# Polar metabolites in mouse cecal microbiota incubated anaerobically without tempol

Cecal contents from young male C57BL/6J mice were collected and suspended under strict anaerobic conditions, then incubated at 37 °C for 4 h without any added compound. The microbial cells were pelleted, washed and broken open with beads and freeze–thaw cycles. The extracted polar metabolites were measured by reversed-phase LC-MS in negative ion mode.

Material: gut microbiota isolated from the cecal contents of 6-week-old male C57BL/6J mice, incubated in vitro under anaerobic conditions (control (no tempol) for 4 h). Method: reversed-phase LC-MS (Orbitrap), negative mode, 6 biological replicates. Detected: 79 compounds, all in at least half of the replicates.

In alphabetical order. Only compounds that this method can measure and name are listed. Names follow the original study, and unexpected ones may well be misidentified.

  2-Ketoisovaleric acid
  2-Oxobutanoic acid
  3-Methylphenylacetic acid
  4-Hydroxybenzoic acid
  4-Hydroxyphenyllactic acid
  4-Pyridoxic acid
  5-Aminopentanoic acid
  Acetoacetic acid
  Adenine
  Alanine
  Aminolevulinic acid
  Arginine
  Ascorbic acid
  Asparagine
  Aspartic acid
  Aspartyl-leucyl-serine
  CDP
  CDP-ethanolamine
  Citric acid or Isocitric acid
  Citrulline
  Cytidine
  dAMP
  dCMP
  Deoxyribose phosphate
  Deoxyuridine
  dGMP
  dTMP
  dUMP
  Fructose 1,6-bisphosphate
  Fructose 6-phosphate
  GDP
  Glucaric acid
  Gluconic acid
  Gluconolactone
  Glucose 6-phosphate
  Glutamic acid
  Glutamine
  Glyceraldehyde 3-phosphate
  Glyceric acid
  Glycerol 3-phosphate
  Glycine
  Hexose phosphate
  Homocysteic acid
  Hydroxyisocaproic acid
  Hydroxyphenylacetic acid
  Hydroxyphenylpyruvic acid
  Inositol
  Isoleucyl-Aspartyl-Serine
  Ketoleucine
  Lactic acid
  Leucine or Isoleucine
  Leucyl-Aspartate
  Methionine
  Methylmalonic acid
  N-Acetylalanine
  N-Acetylglucosamine phosphate
  N-Acetylglutamine
  N-Acetylglycine
  N-Acetylornithine
  Nicotinic acid
  Phenylpyruvic acid
  Pipecolic acid
  Proline
  Quinolinic acid
  Ribose
  Ribose 5-phosphate
  Ribulose 5-phosphate
  Sedoheptulose 1-phosphate or Sedoheptulose 7-phosphate
  Serine
  Taurine
  Threonine
  Trehalose or Sucrose
  Tryptophan
  UDP
  UMP
  Uric acid
  Uridine
  Valyl-Aspartate
  Xanthine

The detected metabolites span glycolysis and the pentose phosphate pathway (hexose phosphates, fructose 1,6-bisphosphate, ribose and ribulose 5-phosphate), nucleotides and deoxynucleotides, amino acids, and aromatic amino acid breakdown products such as phenylpyruvic and 4-hydroxyphenyllactic acid typical of gut bacterial metabolism. The list is not ranked by amount. Some names cover isomers that could not be told apart, such as trehalose or sucrose and citric or isocitric acid.